# D3ZEG8_RAT Protein RGD1309188 (RGD1309188) in Rattus norvegicus

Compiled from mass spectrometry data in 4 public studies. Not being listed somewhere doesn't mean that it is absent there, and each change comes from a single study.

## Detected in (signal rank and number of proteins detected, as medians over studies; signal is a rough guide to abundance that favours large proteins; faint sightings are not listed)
R28 cells; rank 2400 of 4200 (1 study)
cardiomyocytes; rank 3500 of 5500 (1 study)

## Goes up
3 days of differentiation vs undifferentiated myoblasts — membrane-enriched fraction of rat L6 myoblast cell line differentiated into myotubes — 1.4× (n=3)

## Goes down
Tbx18 transduction vs GFP transduction — neonatal rat ventricular myocytes in culture — 1.6× (n=5)